Title: Probable LacI-family transcriptional regulator (BP1355) in Bordetella pertussis [Q7VYI2]

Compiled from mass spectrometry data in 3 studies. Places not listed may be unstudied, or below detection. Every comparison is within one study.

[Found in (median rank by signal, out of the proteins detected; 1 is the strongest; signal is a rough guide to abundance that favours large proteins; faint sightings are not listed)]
* cultured cells: rank 1200 of 1900 (2 studies, 920 to 1500)

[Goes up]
* hfq deletion vs wild type, both in iron-replete medium — Bordetella pertussis Tohama I cultured in Steiner-Scholte medium — quantified only in hfq mutant iron-replete (n=4)
* hfq deletion vs wild type, both in iron-depleted medium — Bordetella pertussis Tohama I cultured in Steiner-Scholte medium — 3.3× (n=4)
* iron-depleted vs iron-replete medium, wild type — Bordetella pertussis Tohama I cultured in Steiner-Scholte medium — quantified only in WT iron-depleted (n=4)
* iron-depleted vs iron-replete medium, hfq mutant — Bordetella pertussis Tohama I cultured in Steiner-Scholte medium — 5× (n=4)